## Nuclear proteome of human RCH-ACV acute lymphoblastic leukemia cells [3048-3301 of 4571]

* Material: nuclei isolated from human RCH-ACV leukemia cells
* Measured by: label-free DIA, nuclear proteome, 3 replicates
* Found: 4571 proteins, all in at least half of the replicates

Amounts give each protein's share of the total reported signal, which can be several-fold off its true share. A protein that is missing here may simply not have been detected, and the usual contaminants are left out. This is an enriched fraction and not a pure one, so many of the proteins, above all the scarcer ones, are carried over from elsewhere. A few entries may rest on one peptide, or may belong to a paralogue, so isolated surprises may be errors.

Rank,Gene,Protein id,Name,Abundance (ppm),Seen in
3048,SCARF1,Q14162,Scavenger receptor class F member 1,23,3/3
3049,ANXA11,P50995,Annexin A11,23,3/3
3050,ANAPC5,Q9UJX4,Anaphase-promoting complex subunit 5,23,3/3
3051,RDH14,Q9HBH5,Retinol dehydrogenase 14,23,3/3
3052,TM9SF2,Q99805,Transmembrane 9 superfamily member 2,23,3/3
3053,VRK3,Q8IV63,Serine/threonine-protein kinase VRK3,23,3/3
3054,NCS1,P62166,Neuronal calcium sensor 1,23,3/3
3055,RFTN1,Q14699,Raftlin,23,3/3
3056,TMED3,Q9Y3Q3,Transmembrane emp24 domain-containing protein 3,23,3/3
3057,RNF214,Q8ND24,RING finger protein 214,23,3/3
3058,M6PR,P20645,Cation-dependent mannose-6-phosphate receptor,23,3/3
3059,ACP1,P24666,Low molecular weight phosphotyrosine protein phosphatase,23,3/3
3060,DBT,P11182,"Lipoamide acyltransferase component of branched-chain alpha-keto acid dehydrogenase complex, mitochondrial",23,3/3
3061,PDCD4,Q53EL6,Programmed cell death protein 4,23,3/3
3062,ADNP2,Q6IQ32,Activity-dependent neuroprotector homeobox protein 2,23,3/3
3063,RCOR2,Q8IZ40,REST corepressor 2,23,3/3
3064,UNC13B,O14795,Protein unc-13 homolog B,23,2/3
3065,DDX28,Q9NUL7,Probable ATP-dependent RNA helicase DDX28,23,3/3
3066,S100A8,P05109,Protein S100-A8,23,3/3
3067,ERG28,Q9UKR5,Ergosterol biosynthetic protein 28 homolog,23,3/3
3068,LRRFIP2,Q9Y608,Leucine-rich repeat flightless-interacting protein 2,23,3/3
3069,RXRB,P28702,Retinoic acid receptor RXR-beta,23,3/3
3070,EXOC6,Q8TAG9,Exocyst complex component 6,23,3/3
3071,FUT8,Q9BYC5,"Alpha-(1,6)-fucosyltransferase",23,3/3
3072,DOCK8,Q8NF50,Dedicator of cytokinesis protein 8,23,2/3
3073,POLR3D,P05423,DNA-directed RNA polymerase III subunit RPC4,23,3/3
3074,TTC1,Q99614,Tetratricopeptide repeat protein 1,23,3/3
3075,GEMIN8,Q9NWZ8,Gem-associated protein 8,23,3/3
3076,ACTN1,P12814,Alpha-actinin-1,23,3/3
3077,ZC4H2,Q9NQZ6,Zinc finger C4H2 domain-containing protein,23,3/3
3078,FMR1,Q06787,Fragile X messenger ribonucleoprotein 1,23,3/3
3079,AARS1,P49588,"Alanine--tRNA ligase, cytoplasmic",23,3/3
3080,PHF20,Q9BVI0,PHD finger protein 20,23,3/3
3081,PAK1,Q13153,Serine/threonine-protein kinase PAK 1,23,3/3
3082,ATP2C1,P98194,Calcium-transporting ATPase type 2C member 1,23,3/3
3083,SLMAP,Q14BN4,Sarcolemmal membrane-associated protein,23,3/3
3084,CCNH,P51946,Cyclin-H,23,3/3
3085,SPI1,P17947,Transcription factor PU.1,23,3/3
3086,SKIV2L,SKIV2L,,23,3/3
3087,CD70,P32970,CD70 antigen,23,2/3
3088,MLKL,Q8NB16,Mixed lineage kinase domain-like protein,23,3/3
3089,RPL36,Q9Y3U8,Large ribosomal subunit protein eL36,23,3/3
3090,HTRA3,P83110,Serine protease HTRA3,23,3/3
3091,NFKB1,P19838,Nuclear factor NF-kappa-B p105 subunit,23,3/3
3092,RPL24,P83731,Large ribosomal subunit protein eL24,23,3/3
3093,YIF1A,O95070,Protein YIF1A,23,3/3
3094,LRCH1,Q9Y2L9,Leucine-rich repeat and calponin homology domain-containing protein 1,22,3/3
3095,PLEKHA5,Q9HAU0,Pleckstrin homology domain-containing family A member 5,22,3/3
3096,MRNIP,Q6NTE8,MRN complex-interacting protein,22,2/3
3097,NKAP,Q8N5F7,NF-kappa-B-activating protein,22,3/3
3098,MUCL3,Q3MIW9,Mucin-like protein 3,22,3/3
3099,PRPSAP2,O60256,Phosphoribosyl pyrophosphate synthase-associated protein 2,22,2/3
3100,AHDC1,Q5TGY3,Transcription factor Gibbin,22,3/3
3101,POLD2,P49005,DNA polymerase delta subunit 2,22,3/3
3102,FASTKD5,Q7L8L6,"FAST kinase domain-containing protein 5, mitochondrial",22,3/3
3103,EIF2AK4,Q9P2K8,eIF-2-alpha kinase GCN2,22,3/3
3104,DDX51,Q8N8A6,ATP-dependent RNA helicase DDX51,22,3/3
3105,SH3BGRL3,Q9H299,SH3 domain-binding glutamic acid-rich-like protein 3,22,3/3
3106,NPLOC4,Q8TAT6,Nuclear protein localization protein 4 homolog,22,3/3
3107,CDC37,Q16543,Hsp90 co-chaperone Cdc37,22,3/3
3108,CFAP74,Q9C0B2,Cilia- and flagella-associated protein 74,22,3/3
3109,SORD,Q00796,Sorbitol dehydrogenase,22,3/3
3110,RNF138,Q8WVD3,E3 ubiquitin-protein ligase RNF138,22,3/3
3111,ZNF761,Q86XN6,Zinc finger protein 761,22,3/3
3112,CDCA3,Q99618,Cell division cycle-associated protein 3,22,3/3
3113,METTL16,Q86W50,RNA N(6)-adenosine-methyltransferase METTL16,22,3/3
3114,HOMEZ,Q8IX15,Homeobox and leucine zipper protein Homez,22,3/3
3115,CPD,O75976,Carboxypeptidase D,22,3/3
3116,WSCD2,Q2TBF2,Sialate:O-sulfotransferase 2,22,2/3
3117,LPP,Q93052,Lipoma-preferred partner,22,3/3
3118,UBE2K,P61086,Ubiquitin-conjugating enzyme E2 K,22,3/3
3119,R3HDM1,Q15032,R3H domain-containing protein 1,22,3/3
3120,COPS3,Q9UNS2,COP9 signalosome complex subunit 3,22,3/3
3121,FNDC3B,Q53EP0,Fibronectin type III domain-containing protein 3B,22,3/3
3122,RAI1,Q7Z5J4,Retinoic acid-induced protein 1,22,3/3
3123,PCGF6,Q9BYE7,Polycomb group RING finger protein 6,22,3/3
3124,PTPN11,Q06124,Tyrosine-protein phosphatase non-receptor type 11,22,3/3
3125,QPCTL,Q9NXS2,Glutaminyl-peptide cyclotransferase-like protein,22,3/3
3126,NR4A1,P22736,Nuclear receptor subfamily 4immunitygroup A member 1,22,3/3
3127,TARS2,Q9BW92,"Threonine--tRNA ligase, mitochondrial",22,3/3
3128,H2AC21,Q8IUE6,Histone H2A type 2-B,22,3/3
3129,CLYBL,Q8N0X4,"Citramalyl-CoA lyase, mitochondrial",22,3/3
3130,CCDC93,Q567U6,Coiled-coil domain-containing protein 93,22,3/3
3131,RNF220,Q5VTB9,E3 ubiquitin-protein ligase RNF220,22,3/3
3132,ERBIN,Q96RT1,Erbin,22,3/3
3133,NOVA2,Q9UNW9,RNA-binding protein Nova-2,22,3/3
3134,SLC12A2,P55011,Solute carrier family 12 member 2,22,3/3
3135,MRM1,Q6IN84,"rRNA methyltransferase 1, mitochondrial",22,3/3
3136,NSF,P46459,Vesicle-fusing ATPase,22,3/3
3137,SATB1,Q01826,DNA-binding protein SATB1,22,3/3
3138,FABP5,Q01469,Fatty acid-binding protein 5,22,2/3
3139,RPIA,P49247,Ribose-5-phosphate isomerase,22,3/3
3140,ATP6V1H,Q9UI12,V-type proton ATPase subunit H,22,3/3
3141,PPP2R1B,P30154,Serine/threonine-protein phosphatase 2A 65 kDa regulatory subunit A beta isoform,22,3/3
3142,NCBP2AS2,Q69YL0,Protein NCBP2AS2,22,2/3
3143,UBN2,Q6ZU65,Ubinuclein-2,22,3/3
3144,PIK3C2B,O00750,Phosphatidylinositol 4-phosphate 3-kinase C2 domain-containing subunit beta,22,3/3
3145,RORB,Q92753,Nuclear receptor ROR-beta,21,3/3
3146,ZNF292,O60281,Zinc finger protein 292,21,3/3
3147,CARD19,Q96LW7,Caspase recruitment domain-containing protein 19,21,3/3
3148,TAX1BP3,O14907,Tax1-binding protein 3,21,3/3
3149,METTL14,Q9HCE5,N(6)-adenosine-methyltransferase non-catalytic subunit METTL14,21,3/3
3150,CLK2,P49760,Dual specificity protein kinase CLK2,21,3/3
3151,TBC1D23,Q9NUY8,TBC1 domain family member 23,21,3/3
3152,TTI1,O43156,TELO2-interacting protein 1 homolog,21,3/3
3153,LIN37,Q96GY3,Protein lin-37 homolog,21,3/3
3154,VTA1,Q9NP79,Vacuolar protein sorting-associated protein VTA1 homolog,21,3/3
3155,INF2,Q27J81,Inverted formin-2,21,3/3
3156,COMMD9,Q9P000,COMM domain-containing protein 9,21,3/3
3157,MED18,Q9BUE0,Mediator of RNA polymerase II transcription subunit 18,21,3/3
3158,RPSA,P08865,Small ribosomal subunit protein uS2,21,3/3
3159,ORC1,Q13415,Origin recognition complex subunit 1,21,3/3
3160,ZNF407,Q9C0G0,Zinc finger protein 407,21,3/3
3161,DMD,P11532,Dystrophin,21,3/3
3162,BAG6,P46379,Large proline-rich protein BAG6,21,3/3
3163,STRN,O43815,Striatin,21,3/3
3164,QDPR,P09417,Dihydropteridine reductase,21,3/3
3165,ODR4,Q5SWX8,Protein odr-4 homolog,21,3/3
3166,CMC1,Q7Z7K0,COX assembly mitochondrial protein homolog,21,3/3
3167,PIGO,Q8TEQ8,"GPI ethanolamine phosphate transferase 3, catalytic subunit",21,3/3
3168,ALPK1,Q96QP1,Alpha-protein kinase 1,21,2/3
3169,RASSF5,Q8WWW0,Ras association domain-containing protein 5,21,3/3
3170,PARVG,Q9HBI0,Gamma-parvin,21,3/3
3171,IMPDH1,P20839,Inosine-5'-monophosphate dehydrogenase 1,21,3/3
3172,GLRX3,O76003,Glutaredoxin-3,21,3/3
3173,USP42,Q9H9J4,Ubiquitin carboxyl-terminal hydrolase 42,21,3/3
3174,PLD6,Q8N2A8,Mitochondrial cardiolipin hydrolase,21,3/3
3175,C6orf120,Q7Z4R8,UPF0669 protein C6orf120,21,3/3
3176,SHKBP1,Q8TBC3,SH3KBP1-binding protein 1,21,3/3
3177,GBE1,Q04446,"1,4-alpha-glucan-branching enzyme",21,3/3
3178,HAX1,O00165,HCLS1-associated protein X-1,21,3/3
3179,GINS3,Q9BRX5,DNA replication complex GINS protein PSF3,21,3/3
3180,RMND1,Q9NWS8,Required for meiotic nuclear division protein 1 homolog,21,3/3
3181,RBM34,P42696,RNA-binding protein 34,21,3/3
3182,RPUSD3,Q6P087,Mitochondrial mRNA pseudouridine synthase RPUSD3,21,3/3
3183,FH,P07954,"Fumarate hydratase, mitochondrial",21,2/3
3184,HNRNPLL,Q8WVV9,Heterogeneous nuclear ribonucleoprotein L-like,21,3/3
3185,AEBP1,Q8IUX7,Adipocyte enhancer-binding protein 1,21,3/3
3186,FAM32A,Q9Y421,Protein FAM32A,21,3/3
3187,BCORL1,Q5H9F3,BCL-6 corepressor-like protein 1,21,3/3
3188,PPP3CA,Q08209,Protein phosphatase 3 catalytic subunit alpha,21,2/3
3189,RPL35,P42766,Large ribosomal subunit protein uL29,21,3/3
3190,FAM111B,Q6SJ93,Serine protease FAM111B,21,3/3
3191,FAM133B,Q5BKY9,Protein FAM133B,21,3/3
3192,PLIN3,O60664,Perilipin-3,21,3/3
3193,CNPY3,Q9BT09,Protein canopy homolog 3,21,3/3
3194,CEP120,Q8N960,Centrosomal protein of 120 kDa,21,3/3
3195,NOA1,Q8NC60,Nitric oxide-associated protein 1,21,3/3
3196,RIMBP2,O15034,RIMS-binding protein 2,21,3/3
3197,STX10,O60499,Syntaxin-10,21,3/3
3198,CHCHD4,Q8N4Q1,Mitochondrial intermembrane space import and assembly protein 40,21,3/3
3199,DCAF5,Q96JK2,DDB1- and CUL4-associated factor 5,21,3/3
3200,CDT1,Q9H211,DNA replication factor Cdt1,21,3/3
3201,NAA40,Q86UY6,N-alpha-acetyltransferase 40,21,3/3
3202,KIF16B,Q96L93,Kinesin-like protein KIF16B,21,3/3
3203,PSMD12,O00232,26S proteasome non-ATPase regulatory subunit 12,21,3/3
3204,PSMD1,Q99460,26S proteasome non-ATPase regulatory subunit 1,21,3/3
3205,ATAD5,Q96QE3,ATPase family AAA domain-containing protein 5,21,3/3
3206,PTPRC,P08575,Receptor-type tyrosine-protein phosphatase C,20,2/3
3207,AMZ2,Q86W34,Archaemetzincin-2,20,3/3
3208,RPL35A,P18077,Large ribosomal subunit protein eL33,20,3/3
3209,TAOK1,Q7L7X3,Serine/threonine-protein kinase TAO1,20,3/3
3210,HDAC3,O15379,Histone deacetylase 3,20,3/3
3211,HAUS4,Q9H6D7,HAUS augmin-like complex subunit 4,20,3/3
3212,EXOG,Q9Y2C4,"Nuclease EXOG, mitochondrial",20,3/3
3213,TIMM17A,Q99595,Mitochondrial import inner membrane translocase subunit Tim17-A,20,3/3
3214,PSRC1,Q6PGN9,Proline/serine-rich coiled-coil protein 1,20,3/3
3215,SERPINH1,P50454,Serpin H1,20,3/3
3216,JPT1,Q9UK76,Jupiter microtubule associated homolog 1,20,3/3
3217,TPP2,P29144,Tripeptidyl-peptidase 2,20,3/3
3218,UNC45A,Q9H3U1,Protein unc-45 homolog A,20,3/3
3219,SHANK3,Q9BYB0,SH3 and multiple ankyrin repeat domains protein 3,20,3/3
3220,JAGN1,Q8N5M9,Protein jagunal homolog 1,20,3/3
3221,NCK1,P16333,SH2/SH3 adapter protein NCK1,20,2/3
3222,VPS41,P49754,Vacuolar protein sorting-associated protein 41 homolog,20,3/3
3223,ASXL2,Q76L83,Putative Polycomb group protein ASXL2,20,3/3
3224,MTM1,Q13496,Myotubularin,20,3/3
3225,AP3M1,Q9Y2T2,AP-3 complex subunit mu-1,20,3/3
3226,AVEN,Q9NQS1,Cell death regulator Aven,20,3/3
3227,LETM1,O95202,Mitochondrial proton/calcium exchanger protein,20,3/3
3228,AP3S1,Q92572,AP-3 complex subunit sigma-1,20,3/3
3229,PSMB6,P28072,Proteasome subunit beta type-6,20,3/3
3230,TUBB4A,P04350,Tubulin beta-4A chain,20,3/3
3231,AURKAIP1,Q9NWT8,Small ribosomal subunit protein mS38,20,3/3
3232,GNB4,Q9HAV0,Guanine nucleotide-binding protein subunit beta-4,20,3/3
3233,RFX7,Q2KHR2,DNA-binding protein RFX7,20,3/3
3234,CAPG,P40121,Macrophage-capping protein,20,3/3
3235,MED27,Q6P2C8,Mediator of RNA polymerase II transcription subunit 27,20,3/3
3236,ABL1,P00519,Tyrosine-protein kinase ABL1,20,3/3
3237,COPS8,Q99627,COP9 signalosome complex subunit 8,20,3/3
3238,TGS1,Q96RS0,Trimethylguanosine synthase,20,3/3
3239,WDR37,Q9Y2I8,WD repeat-containing protein 37,20,3/3
3240,DNAJB14,Q8TBM8,DnaJ homolog subfamily B member 14,20,3/3
3241,RPL3,P39023,Large ribosomal subunit protein uL3,20,3/3
3242,SCOC,Q9UIL1,Short coiled-coil protein,20,3/3
3243,AP2S1,P53680,AP-2 complex subunit sigma,20,3/3
3244,DPYSL4,O14531,Dihydropyrimidinase-related protein 4,20,2/3
3245,PRKAG1,P54619,5'-AMP-activated protein kinase subunit gamma-1,20,3/3
3246,RANBP3,Q9H6Z4,Ran-binding protein 3,20,3/3
3247,MSH6,P52701,DNA mismatch repair protein Msh6,20,3/3
3248,ARHGEF6,Q15052,Rho guanine nucleotide exchange factor 6,20,3/3
3249,PPID,Q08752,Peptidyl-prolyl cis-trans isomerase D,20,3/3
3250,COPS6,Q7L5N1,COP9 signalosome complex subunit 6,20,3/3
3251,HM13,Q8TCT9,Signal peptide peptidase,20,3/3
3252,MRPL42,Q9Y6G3,Large ribosomal subunit protein mL42,20,2/3
3253,ODF2,Q5BJF6,Outer dense fiber protein 2,20,3/3
3254,PDHX,O00330,"Pyruvate dehydrogenase protein X component, mitochondrial",20,3/3
3255,TOGARAM1,Q9Y4F4,TOG array regulator of axonemal microtubules protein 1,20,2/3
3256,NIPSNAP1,Q9BPW8,Protein NipSnap homolog 1,20,3/3
3257,SMG1,Q96Q15,Serine/threonine-protein kinase SMG1,20,3/3
3258,HLA-DRB1,P01911,"HLA class II histocompatibility antigen, DRB1 beta chain",20,3/3
3259,MRPS16,Q9Y3D3,Small ribosomal subunit protein bS16m,20,3/3
3260,STEAP3,Q658P3,Metalloreductase STEAP3,20,3/3
3261,PIP5K1A,Q99755,Phosphatidylinositol 4-phosphate 5-kinase type-1 alpha,20,3/3
3262,ZNF512B,Q96KM6,Zinc finger protein 512B,20,3/3
3263,WASHC2A,Q641Q2,WASH complex subunit 2A,19,3/3
3264,APOBEC3G,Q9HC16,DNA dC->dU-editing enzyme APOBEC-3G,19,3/3
3265,TADA2B,Q86TJ2,Transcriptional adapter 2-beta,19,3/3
3266,TNRC6B,Q9UPQ9,Trinucleotide repeat-containing gene 6B protein,19,3/3
3267,LANCL1,O43813,Glutathione S-transferase LANCL1,19,3/3
3268,STK39,Q9UEW8,STE20/SPS1-related proline-alanine-rich protein kinase,19,2/3
3269,SNX8,Q9Y5X2,Sorting nexin-8,19,3/3
3270,CHMP4B,Q9H444,Charged multivesicular body protein 4b,19,3/3
3271,ROCK1,Q13464,Rho-associated protein kinase 1,19,3/3
3272,LIN7C,Q9NUP9,Protein lin-7 homolog C,19,3/3
3273,DSTN,P60981,Destrin,19,3/3
3274,HVCN1,Q96D96,Voltage-gated hydrogen channel 1,19,3/3
3275,ATP6V0C,P27449,V-type proton ATPase 16 kDa proteolipid subunit c,19,3/3
3276,DNAAF10,Q96MX6,Dynein axonemal assembly factor 10,19,3/3
3277,COCH,O43405,Cochlin,19,3/3
3278,MRPL17,Q9NRX2,Large ribosomal subunit protein bL17m,19,3/3
3279,NSUN6,Q8TEA1,tRNA (cytosine(72)-C(5))-methyltransferase NSUN6,19,3/3
3280,ELAC2,Q9BQ52,Zinc phosphodiesterase ELAC protein 2,19,3/3
3281,RAB6A,P20340,Ras-related protein Rab-6A,19,3/3
3282,ANKZF1,Q9H8Y5,tRNA endonuclease ANKZF1,19,3/3
3283,UIMC1,Q96RL1,BRCA1-A complex subunit RAP80,19,3/3
3284,DHRS7B,Q6IAN0,Dehydrogenase/reductase SDR family member 7B,19,3/3
3285,WRAP53,Q9BUR4,Telomerase Cajal body protein 1,19,3/3
3286,RMI2,Q96E14,RecQ-mediated genome instability protein 2,19,3/3
3287,PMS2,P54278,Mismatch repair endonuclease PMS2,19,3/3
3288,UQCC2,Q9BRT2,Ubiquinol-cytochrome c reductase complex assembly factor 2,19,3/3
3289,COA3,Q9Y2R0,"Cytochrome c oxidase assembly factor 3 homolog, mitochondrial",19,2/3
3290,VPS28,Q9UK41,Vacuolar protein sorting-associated protein 28 homolog,19,3/3
3291,DIAPH3,Q9NSV4,Protein diaphanous homolog 3,19,3/3
3292,SDCBP,O00560,Syntenin-1,19,3/3
3293,WASHC2C,Q9Y4E1,WASH complex subunit 2C,19,3/3
3294,PIGT,Q969N2,GPI-anchor transamidase component PIGT,19,3/3
3295,PFDN4,Q9NQP4,Prefoldin subunit 4,19,3/3
3296,DIABLO,Q9NR28,Diablo IAP-binding mitochondrial protein,19,3/3
3297,RASGRP2,Q7LDG7,RAS guanyl-releasing protein 2,19,3/3
3298,PLD4,Q96BZ4,5'-3' exonuclease PLD4,19,3/3
3299,TTC37,TTC37,,19,3/3
3300,EBF4,Q9BQW3,Transcription factor COE4,19,3/3
3301,CCM2,Q9BSQ5,Cerebral cavernous malformations 2 protein,19,3/3